# Salmo salar PSA3 Proteasome subunit alpha type

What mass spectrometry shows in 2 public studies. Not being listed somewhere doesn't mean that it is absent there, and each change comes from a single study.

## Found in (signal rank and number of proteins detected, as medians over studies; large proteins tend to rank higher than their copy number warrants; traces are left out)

pituitary gland: rank 460 of 9400 (1 study)
telencephalon: rank 760 of 9700 (1 study)
medulla oblongata: rank 880 of 9100 (1 study)
cerebellum: rank 890 of 9300 (1 study)
optic tectum: rank 930 of 9400 (1 study)
skin mucus: rank 360 of 860 (1 study)